**Syntaxin-61 (SYP61) in Arabidopsis thaliana**

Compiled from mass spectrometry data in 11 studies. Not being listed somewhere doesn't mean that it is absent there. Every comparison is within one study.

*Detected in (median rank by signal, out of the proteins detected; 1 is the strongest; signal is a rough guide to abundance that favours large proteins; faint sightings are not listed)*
* mature pollen  no. 1800 of 3700 (1 study)
* seedling  no. 2300 of 5000 (4 studies, 2000 to 3400)
* whole plant  no. 2900 of 7500 (2 studies, 2800 to 3100)
* seed  no. 3600 of 7800 (1 study)

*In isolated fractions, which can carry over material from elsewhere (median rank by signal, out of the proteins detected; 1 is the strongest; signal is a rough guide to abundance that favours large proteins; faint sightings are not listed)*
* cultured cells, clathrin-coated vesicles  no. 190 of 3400 (1 study)
* seed, monosomes  no. 1400 of 6300 (1 study)

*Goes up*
* carbon starvation vs control with carbon [Arabidopsis thaliana Col-0 plants]: 2.5-fold (n=4)
* nitrogen starvation vs control with nitrogen, in atg8 nine-gene mutant [Arabidopsis thaliana plants]: 2.7-fold (n=4)

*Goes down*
* carbon starvation vs control with carbon, in atg8 nine-gene mutant [Arabidopsis thaliana plants]: quantified only in atg8 control (n=4)